Arginine--tRNA ligase, cytoplasmic (RARS1), Equus caballus

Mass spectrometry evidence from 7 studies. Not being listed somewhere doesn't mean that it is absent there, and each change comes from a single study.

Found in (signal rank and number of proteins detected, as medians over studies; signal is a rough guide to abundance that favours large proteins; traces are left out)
- myofibroblasts; rank 250 of 3200 (1 study)
- endometrium; rank 540 of 2000 (1 study)
- yolk sac fluid; rank 370 of 660 (1 study)
- left atrium; rank 790 of 2800 (2 studies, 660 to 930)
- right atrium; rank 970 of 3000 (1 study)
- left ventricle; rank 950 of 2700 (1 study)
- articular cartilage; rank 1000 of 3000 (1 study)
- superficial digital flexor tendon; rank 1500 of 4600 (1 study)
- common digital extensor tendon; rank 1400 of 3800 (1 study)
- deep digital flexor tendon; rank 1500 of 3900 (1 study)